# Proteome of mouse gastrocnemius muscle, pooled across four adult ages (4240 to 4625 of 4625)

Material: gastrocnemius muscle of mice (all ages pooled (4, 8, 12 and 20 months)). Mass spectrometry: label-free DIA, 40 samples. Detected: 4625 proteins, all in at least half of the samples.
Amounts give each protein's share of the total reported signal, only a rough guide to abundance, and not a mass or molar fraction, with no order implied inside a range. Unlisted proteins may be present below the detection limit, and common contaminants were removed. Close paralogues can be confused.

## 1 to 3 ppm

| gene name | protein |
| --- | --- |
| Acbd3 | Golgi resident protein GCP60 |
| Ap4s1 | AP-4 complex subunit sigma-1 |
| Aven | Cell death regulator Aven |
| Bcas2 | Pre-mRNA-splicing factor SPF27 |
| Bet1 | BET1 homolog |
| C1qc | Complement C1q subcomponent subunit C |
| Card19 | Caspase recruitment domain-containing protein 19 |
| Ccz1 | Vacuolar fusion protein CCZ1 homolog |
| Cd22 | B-cell receptor CD22 |
| Cdk9 | Cyclin-dependent kinase 9 |
| Ciao3 | Cytosolic iron-sulfur assembly component 3 |
| Cma1 | Chymase |
| Cox15 | Heme A synthase COX15 |
| Crppa | D-ribitol-5-phosphate cytidylyltransferase |
| Cul4b | Cullin-4B |
| D3Ertd751e | UPF0462 protein C4orf33 homolog |
| Ddhd2 | Triacylglycerol hydrolase DDHD2 |
| Dmgdh | Dimethylglycine dehydrogenase, mitochondrial |
| Dolk | Dolichol kinase |
| Exosc7 | Exosome complex exonuclease RRP42 |
| Fam185a | Protein FAM185A |
| Fhip2a | FHF complex subunit HOOK interacting protein 2A |
| Focad | Focadhesin |
| Glyat | Glycine N-acyltransferase |
| Gorasp1 | Golgi reassembly-stacking protein 1 |
| Haao | 3-hydroxyanthranilate 3,4-dioxygenase |
| Idh3b | Isocitrate dehydrogenase |
| Ighv5-16 | Immunoglobulin heavy variable 5-16 |
| Ighv8-12 | Immunoglobulin heavy variable V8-12 |
| Irf3 | Interferon regulatory factor 3 |
| Kdelr1 | ER lumen protein-retaining receptor 1 |
| Lgals8 | Galectin-8 |
| Lmf2 | Lipase maturation factor 2 |
| Ly9 | T-lymphocyte surface antigen Ly-9 |
| Mdga1 | MAM domain-containing glycosylphosphatidylinositol anchor protein 1 |
| Med29 | Mediator of RNA polymerase II transcription subunit 29 |
| Mid2 | Probable E3 ubiquitin-protein ligase MID2 |
| Mief1 | Mitochondrial dynamics protein MID51 |
| Mrpl57 | Large ribosomal subunit protein mL63 |
| Myo1b | Unconventional myosin-Ib |
| Nbas | Neuroblastoma-amplified sequence |
| Nipsnap1 | Protein NipSnap homolog 1 |
| Nln | Neurolysin, mitochondrial |
| Nubp1 | Cytosolic Fe-S cluster assembly factor NUBP1 |
| Nudt14 | Uridine diphosphate glucose pyrophosphatase NUDT14 |
| Nup214 | Nuclear pore complex protein Nup214 |
| Osbpl2 | Oxysterol-binding protein-related protein 2 |
| P18528 | Ig heavy chain V region 6.96 |
| Pald1 | Paladin |
| Pdpk1 | 3-phosphoinositide-dependent protein kinase 1 |
| Pgap1 | GPI inositol-deacylase |
| Phyhd1 | Phytanoyl-CoA dioxygenase domain-containing protein 1 |
| Pip4k2a | Phosphatidylinositol 5-phosphate 4-kinase type-2 alpha |
| Pld4 | 5'-3' exonuclease PLD4 |
| Pnp2 | Purine nucleoside phosphorylase |
| Pnpla7 | Patatin-like phospholipase domain-containing protein 7 |
| Polr2a | DNA-directed RNA polymerase II subunit RPB1 |
| Ppp1r14b | Protein phosphatase 1 regulatory subunit 14B |
| Ppp1r27 | Protein phosphatase 1 regulatory subunit 27 |
| Prodh | Proline dehydrogenase 1, mitochondrial |
| Ptgs1 | Prostaglandin G/H synthase 1 |
| Ptprc | Receptor-type tyrosine-protein phosphatase C |
| Rae1 | mRNA export factor |
| Rap2a | Ras-related protein Rap-2a |
| Rmdn3 | Regulator of microtubule dynamics protein 3 |
| Rnf213 | E3 ubiquitin-protein ligase RNF213 |
| Sco2 | Protein SCO2 homolog, mitochondrial |
| Scrib | Protein scribble homolog |
| Sh3bgrl2 | SH3 domain-binding glutamic acid-rich-like protein 2 |
| Slc35b1 | Solute carrier family 35 member B1 |
| Slc35e1 | Solute carrier family 35 member E1 |
| Smap | Small acidic protein |
| Spon1 | Spondin-1 |
| Srsf6 | Serine/arginine-rich splicing factor 6 |
| Tcof1 | Treacle protein |
| Tomm40l | Mitochondrial import receptor subunit TOM40B |
| Trim47 | E3 ubiquitin-protein ligase TRIM47 |
| Tsc2 | Tuberin |
| Ttc27 | Tetratricopeptide repeat protein 27 |
| Umps | Uridine 5'-monophosphate synthase |
| Xpo5 | Exportin-5 |
| Ythdf2 | YTH domain-containing family protein 2 |
| Zc3hav1 | Zinc finger CCCH-type antiviral protein 1 |

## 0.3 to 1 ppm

| symbol | name |
| --- | --- |
| 5730455P16Rik | RIKEN cDNA 5730455P16 gene |
| Aars2 | Alanine--tRNA ligase, mitochondrial |
| Abca12 | Glucosylceramide transporter ABCA12 |
| Abca13 | ATP-binding cassette sub-family A member 13 |
| Ablim3 | Actin-binding LIM protein 3 |
| Acot11 | Acyl-coenzyme A thioesterase 11 |
| Acot8 | Acyl-coenzyme A thioesterase 8 |
| Ada | Adenosine deaminase |
| Afg3l1 | Mitochondrial inner membrane m-AAA protease component AFG3L1 |
| Agrn | Agrin |
| Agtpbp1 | Cytosolic carboxypeptidase 1 |
| Akap8 | A-kinase anchor protein 8 |
| Akap9 | A-kinase anchor protein 9 |
| Aldh1a2 | Retinal dehydrogenase 2 |
| Alg1 | Chitobiosyldiphosphodolichol beta-mannosyltransferase |
| Alg10b | Dol-P-Glc:Glc(2)Man(9)GlcNAc(2)-PP-Dol alpha-1,2-glucosyltransferase |
| Alg3 | Dol-P-Man:Man(5)GlcNAc(2)-PP-Dol alpha-1,3-mannosyltransferase |
| Alpk2 | Alpha-protein kinase 2 |
| Anapc5 | Anaphase-promoting complex subunit 5 |
| Ankrd13a | Ankyrin repeat domain-containing protein 13A |
| Anxa8 | Annexin A8 |
| Ap4b1 | AP-4 complex subunit beta-1 |
| Apob | Apolipoprotein B-100 |
| Arfgef1 | Brefeldin A-inhibited guanine nucleotide-exchange protein 1 |
| Arhgef7 | Rho guanine nucleotide exchange factor 7 |
| Ash2l | Set1/Ash2 histone methyltransferase complex subunit ASH2 |
| Asns | Asparagine synthetase [glutamine-hydrolyzing] |
| Atg16l1 | Autophagy-related protein 16-1 |
| Atp8b1 | Phospholipid-transporting ATPase IC |
| B4galt1 | Beta-1,4-galactosyltransferase 1 |
| Bag4 | BAG family molecular chaperone regulator 4 |
| Bysl | Bystin |
| Casp1 | Caspase-1 |
| Casp6 | Caspase-6 |
| Ccdc88b | Coiled-coil domain-containing protein 88B |
| Ccdc9 | Coiled-coil domain-containing protein 9 |
| Cd74 | H-2 class II histocompatibility antigen gamma chain |
| Cda | Cytidine deaminase |
| Cdc42bpb | Serine/threonine-protein kinase MRCK beta |
| Cers2 | Ceramide synthase 2 |
| Ces1b | Carboxylic ester hydrolase |
| Chchd4 | Mitochondrial intermembrane space import and assembly protein 40 |
| Cln5 | Bis(monoacylglycero)phosphate synthase CLN5 |
| Cmtr1 | Cap-specific mRNA (nucleoside-2'-O-)-methyltransferase 1 |
| Cnot10 | CCR4-NOT transcription complex subunit 10 |
| Cnpy3 | Protein canopy homolog 3 |
| Cnrip1 | CB1 cannabinoid receptor-interacting protein 1 |
| Cobll1 | Cordon-bleu protein-like 1 |
| Cog3 | Conserved oligomeric Golgi complex subunit 3 |
| Cog4 | Conserved oligomeric Golgi complex subunit 4 |
| Commd1 | COMM domain-containing protein 1 |
| Commd2 | COMM domain-containing protein 2 |
| Commd5 | COMM domain-containing protein 5 |
| Copz2 | Coatomer subunit zeta-2 |
| Csnk1g1/Csnk1g2/Csnk1g3 | Casein kinase I isoform gamma-1 |
| Ctf1 | Cardiotrophin-1 |
| Ctu2 | Cytoplasmic tRNA 2-thiolation protein 2 |
| Cyp2u1 | Cytochrome P450 2U1 |
| Cyp4v2 | Cytochrome P450 4V2 |
| Dab2ip | Disabled homolog 2-interacting protein |
| Ddx19b | RNA helicase |
| Dgkz | Diacylglycerol kinase |
| Dhx32 | Putative pre-mRNA-splicing factor ATP-dependent RNA helicase DHX32 |
| Dnajc17 | DnaJ homolog subfamily C member 17 |
| Dnajc9 | DnaJ homolog subfamily C member 9 |
| Dolpp1 | Dolichyldiphosphatase 1 |
| Dpys | Dihydropyrimidinase |
| Eif1a | Eukaryotic translation initiation factor 1A |
| Eif1b | Eukaryotic translation initiation factor 1b |
| Enpp1 | Ectonucleotide pyrophosphatase/phosphodiesterase family member 1 |
| Enpp5 | Ectonucleotide pyrophosphatase/phosphodiesterase family member 5 |
| Eps8l2 | Epidermal growth factor receptor kinase substrate 8-like protein 2 |
| Exoc3 | Exocyst complex component 3 |
| Exosc1 | Exosome complex component CSL4 |
| Exosc4 | Exosome complex component RRP41 |
| Eya4 | Protein phosphatase EYA4 |
| F830016B08Rik | Interferon-gamma-inducible GTPase Ifgga4 protein |
| Fkbp15 | FK506-binding protein 15 |
| Fkbp7 | Peptidyl-prolyl cis-trans isomerase FKBP7 |
| Fnbp1l | Formin-binding protein 1-like |
| Fry | Protein furry homolog |
| Gigyf2 | GRB10-interacting GYF protein 2 |
| Gnb4 | Guanine nucleotide-binding protein subunit beta-4 |
| Golph3 | Golgi phosphoprotein 3 |
| H2ac4/H2ac6/H2ac7/… | Histone H2A type 1-B |
| Habp2 | Factor VII-activating protease |
| Hax1 | HCLS1-associated protein X-1 |
| Hdac10 | Polyamine deacetylase HDAC10 |
| Hgd | Homogentisate 1,2-dioxygenase |
| Hmgn3 | High mobility group nucleosome-binding domain-containing protein 3 |
| Hsd17b7 | 3-keto-steroid reductase/17-beta-hydroxysteroid dehydrogenase 7 |
| Ifit3 | Interferon-induced protein with tetratricopeptide repeats 3 |
| Ighv1-39 | Immunoglobulin heavy variable 1-39 |
| Igkv4-53 | Immunoglobulin kappa variable 4-53 |
| Igkv6-17 | Immunoglobulin kappa variable 6-17 |
| Igkv8-28 | Immunoglobulin kappa variable 8-28 |
| Il16 | Pro-interleukin-16 |
| Ilrun | Protein ILRUN |
| Impact | Protein IMPACT |
| Ireb2 | Iron-responsive element-binding protein 2 |
| Itgb5 | Integrin beta-5 |
| Itm2b | Integral membrane protein 2B |
| Kbtbd13 | Kelch repeat and BTB domain-containing protein 13 |
| Kctd15 | BTB/POZ domain-containing protein KCTD15 |
| Kif21a | Kinesin-like protein KIF21A |
| Lama5 | Laminin subunit alpha-5 |
| Larp4b | La-related protein 4B |
| Lipt1 | Lipoyl amidotransferase LIPT1, mitochondrial |
| Lonp2 | Lon protease homolog 2, peroxisomal |
| Lynx1 | Ly-6/neurotoxin-like protein 1 |
| Lyplal1 | Lysophospholipase-like protein 1 |
| Man1a1 | Mannosyl-oligosaccharide 1,2-alpha-mannosidase IA |
| Manba | Beta-mannosidase |
| Marcksl1 | MARCKS-related protein |
| Mark3 | MAP/microtubule affinity-regulating kinase 3 |
| Mcrip1 | Mapk-regulated corepressor-interacting protein 1 |
| Mical1 | [F-actin]-monooxygenase MICAL1 |
| Mmachc | Cyanocobalamin reductase / alkylcobalamin dealkylase |
| Mocs1 | Molybdenum cofactor biosynthesis protein 1 |
| Mospd2 | Motile sperm domain-containing protein 2 |
| Mrpl34 | Large ribosomal subunit protein bL34m |
| Mrto4 | mRNA turnover protein 4 homolog |
| Msmo1 | Methylsterol monooxygenase 1 |
| Mtmr14 | Phosphatidylinositol-3,5-bisphosphate 3-phosphatase MTMR14 |
| Mvb12b | Multivesicular body subunit 12B |
| Myd88 | Myeloid differentiation primary response protein MyD88 |
| Myl12b | Myosin regulatory light chain 12B |
| Ncoa5 | Nuclear receptor coactivator 5 |
| Necap2 | Adaptin ear-binding coat-associated protein 2 |
| Nek3 | Serine/threonine-protein kinase Nek3 |
| Neo1 | Neogenin |
| Ngp | Neutrophilic granule protein |
| Nhej1 | Non-homologous end-joining factor 1 |
| Nt5e | 5'-nucleotidase |
| Nucb2 | Nucleobindin-2 |
| Nup133 | Nuclear pore complex protein Nup133 |
| Nup37 | Nucleoporin Nup37 |
| Nxf1 | Nuclear RNA export factor 1 |
| Oga | Protein O-GlcNAcase |
| Osbpl10 | Oxysterol-binding protein-related protein 10 |
| Pah | Phenylalanine-4-hydroxylase |
| Palm | Paralemmin-1 |
| Parp12 | Protein mono-ADP-ribosyltransferase PARP12 |
| Pcm1 | Pericentriolar material 1 protein |
| Pdcd4 | Programmed cell death protein 4 |
| Pde4dip | Myomegalin |
| Pdlim4 | PDZ and LIM domain protein 4 |
| Pds5a | Sister chromatid cohesion protein PDS5 homolog A |
| Pelp1 | Proline-, glutamic acid- and leucine-rich protein 1 |
| Pex12 | Peroxisome assembly protein 12 |
| Pex16 | Peroxisomal membrane protein PEX16 |
| Pf4 | Platelet factor 4 |
| Pik3c3 | Phosphatidylinositol 3-kinase catalytic subunit type 3 |
| Pkn1 | Serine/threonine-protein kinase N1 |
| Pla2g6 | 85/88 kDa calcium-independent phospholipase A2 |
| Plin5 | Perilipin-5 |
| Plscr1 | Phospholipid scramblase 1 |
| Plscr3 | Phospholipid scramblase 3 |
| Plxna4 | Plexin-A4 |
| Plxnb2 | Plexin-B2 |
| Pm20d1 | N-fatty-acyl-amino acid synthase/hydrolase PM20D1 |
| Pml | Protein PML |
| Polr2e | DNA-directed RNA polymerases I, II, and III subunit RPABC1 |
| Polr2i | DNA-directed RNA polymerase II subunit RPB9 |
| Polr2l | DNA-directed RNA polymerases I, II, and III subunit RPABC5 |
| Ppip5k1 | Inositol hexakisphosphate and diphosphoinositol-pentakisphosphate kinase 1 |
| Ppp1r12c | Protein phosphatase 1 regulatory subunit 12C |
| Ppp1r3d | Protein phosphatase 1 regulatory subunit |
| Ppwd1 | Peptidylprolyl isomerase domain and WD repeat-containing protein 1 |
| Prkn | E3 ubiquitin-protein ligase parkin |
| Prmt9 | Protein arginine N-methyltransferase 9 |
| Prss23 | Serine protease 23 |
| Pspc1 | Paraspeckle component 1 |
| Pstpip2 | Proline-serine-threonine phosphatase-interacting protein 2 |
| Ptp4a3 | Protein tyrosine phosphatase type IVA 3 |
| Ptpn23 | Tyrosine-protein phosphatase non-receptor type 23 |
| Ptpn9 | Tyrosine-protein phosphatase non-receptor type 9 |
| Q9D7E4 | UPF0449 protein C19orf25 homolog |
| Rab28 | Ras-related protein Rab-28 |
| Rac2 | Ras-related C3 botulinum toxin substrate 2 |
| Ralgapb | Ral GTPase-activating protein subunit beta |
| Rbbp5 | Retinoblastoma-binding protein 5 |
| Rbks | Ribokinase |
| Rbm22 | Pre-mRNA-splicing factor RBM22 |
| Rdh10 | Retinol dehydrogenase 10 |
| Rela | Transcription factor p65 |
| Relch | RAB11-binding protein RELCH |
| Ripk4 | Receptor-interacting serine/threonine-protein kinase 4 |
| Rnf31 | E3 ubiquitin-protein ligase RNF31 |
| Rp1 | Oxygen-regulated protein 1 |
| Rp2 | Protein XRP2 |
| Rsl1d1 | Ribosomal L1 domain-containing protein 1 |
| S100a16 | Protein S100-A16 |
| Saa4 | Serum amyloid A-4 protein |
| Samd4a | Protein Smaug homolog 1 |
| Sbspon | Somatomedin-B and thrombospondin type-1 domain-containing protein |
| Scd1 | Acyl-CoA desaturase 1 |
| Selenow | Selenoprotein W |
| Sema4d | Semaphorin-4D |
| Serac1 | Protein SERAC1 |
| Slc25a32 | Solute carrier family 25 member 32 |
| Slc33a1 | Acetyl-coenzyme A transporter 1 |
| Slc38a3 | Sodium-coupled neutral amino acid transporter 3 |
| Slc4a4 | Electrogenic sodium bicarbonate cotransporter 1 |
| Smarca4 | SWI/SNF-related matrix-associated actin-dependent regulator of chromatin subfamily A member 4 |
| Smarce1 | SWI/SNF-related matrix-associated actin-dependent regulator of chromatin subfamily E member 1 |
| Smg9 | Nonsense-mediated mRNA decay factor SMG9 |
| Snx24 | Sorting nexin-24 |
| Snx4 | Sorting nexin-4 |
| Stk26 | Serine/threonine-protein kinase 26 |
| Stn1 | CST complex subunit STN1 |
| Stx16 | Syntaxin-16 |
| Stx18 | Syntaxin-18 |
| Supt16h | FACT complex subunit SPT16 |
| Syn2 | Synapsin-2 |
| Synj1 | Synaptojanin-1 |
| Taf15 | TATA-box-binding protein-associated factor 15 |
| Tap2 | Antigen peptide transporter 2 |
| Tarbp2 | RISC-loading complex subunit TARBP2 |
| Tbc1d22a | TBC1 domain family member 22A |
| Tbc1d5 | TBC1 domain family member 5 |
| Tbc1d9b | TBC1 domain family member 9B |
| Tcp11l1 | T-complex protein 11-like protein 1 |
| Tcp11l2 | T-complex protein 11-like protein 2 |
| Tdrp | Testis development-related protein |
| Tgfb2 | Transforming growth factor beta-2 proprotein |
| Thbs3 | Thrombospondin-3 |
| Thoc2 | THO complex subunit 2 |
| Thoc6 | THO complex subunit 6 homolog |
| Thoc7 | THO complex subunit 7 homolog |
| Tjap1 | Tight junction-associated protein 1 |
| Tnfaip8 | Tumor necrosis factor alpha-induced protein 8 |
| Top3b | DNA topoisomerase 3-beta-1 |
| Tor3a | Torsin-3A |
| Tph2 | Tryptophan 5-hydroxylase 2 |
| Tradd | Tumor necrosis factor receptor type 1-associated DEATH domain protein |
| Tsc1 | Hamartin |
| Tsc22d2 | TSC22 domain family protein 2 |
| Tspan7 | Tetraspanin-7 |
| Tsr1 | Pre-rRNA-processing protein TSR1 homolog |
| Tstd3 | Thiosulfate sulfurtransferase/rhodanese-like domain-containing protein 3 |
| Tubg1 | Tubulin gamma-1 chain |
| Tyrp1 | 5,6-dihydroxyindole-2-carboxylic acid oxidase |
| Uba5 | Ubiquitin-like modifier-activating enzyme 5 |
| Ubfd1 | Ubiquitin domain-containing protein UBFD1 |
| Ubp1 | Upstream-binding protein 1 |
| Ubr2 | E3 ubiquitin-protein ligase UBR2 |
| Ubtf | Nucleolar transcription factor 1 |
| Unc93b1 | Protein unc-93 homolog B1 |
| Uprt | Uracil phosphoribosyltransferase homolog |
| Usp25 | Ubiquitin carboxyl-terminal hydrolase 25 |
| Vezt | Vezatin |
| Vipas39 | Spermatogenesis-defective protein 39 homolog |
| Vma22 | Vacuolar ATPase assembly protein VMA22 |
| Vps26c | Vacuolar protein sorting-associated protein 26C |
| Vrk1 | Serine/threonine-protein kinase VRK1 |
| Wnk1 | Serine/threonine-protein kinase WNK1 |
| Ybx2 | Y-box-binding protein 2 |
| Zfr | Zinc finger RNA-binding protein |
| Znf22 | Zinc finger protein 22 |
| Znfx1 | NFX1-type zinc finger-containing protein 1 |
| Znrd2 | Protein ZNRD2 |
| Zpr1 | Zinc finger protein ZPR1 |
| Zyg11b | Protein zyg-11 homolog B |

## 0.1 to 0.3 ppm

| gene | protein name |
| --- | --- |
| Acox2 | Peroxisomal acyl-coenzyme A oxidase 2 |
| App | Amyloid-beta precursor protein |
| Asf1a | Histone chaperone ASF1A |
| Brat1 | Integrator complex assembly factor BRAT1 |
| Brix1 | Ribosome biogenesis protein BRX1 homolog |
| Calb2 | Calretinin |
| Cend1 | Cell cycle exit and neuronal differentiation protein 1 |
| Dcun1d5 | DCN1-like protein 5 |
| Fggy | FGGY carbohydrate kinase domain-containing protein |
| Galnt1 | Polypeptide N-acetylgalactosaminyltransferase 1 |
| Gla | Alpha-galactosidase A |
| Golga5 | Golgin subfamily A member 5 |
| Gxylt1 | Glucoside xylosyltransferase 1 |
| Hdgfl2 | Hepatoma-derived growth factor-related protein 2 |
| Heatr5b | HEAT repeat-containing protein 5B |
| Lrrc40 | Leucine-rich repeat-containing protein 40 |
| Lvrn | Aminopeptidase |
| Mlx | Max-like protein X |
| Mndal | Myeloid cell nuclear differentiation antigen-like protein |
| Mocos | Molybdenum cofactor sulfurase |
| Nadsyn1 | Glutamine-dependent NAD(+) synthetase |
| Nelfb | Negative elongation factor B |
| Ocrl | Inositol polyphosphate 5-phosphatase OCRL |
| Orc4 | Origin recognition complex subunit 4 |
| Pkp4 | Plakophilin-4 |
| Plcl1 | Inactive phospholipase C-like protein 1 |
| Polr2d | DNA-directed RNA polymerase II subunit RPB4 |
| Psmg4 | Proteasome assembly chaperone 4 |
| Ptpra | Receptor-type tyrosine-protein phosphatase alpha |
| Rock1 | Rho-associated protein kinase 1 |
| Smpdl3b | Acid sphingomyelinase-like phosphodiesterase 3b |
| Spns1 | Protein spinster homolog 1 |
| Srr | Serine racemase |
| Tamm41 | Phosphatidate cytidylyltransferase, mitochondrial |
| Xrn1 | 5'-3' exoribonuclease 1 |

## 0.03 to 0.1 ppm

| gene | protein |
| --- | --- |
| Emilin1 | EMILIN-1 |
| Slc9a2 | Sodium/hydrogen exchanger 2 |
| Zfyve1 | Zinc finger FYVE domain-containing protein 1 |
| Zmat2 | Zinc finger matrin-type protein 2 |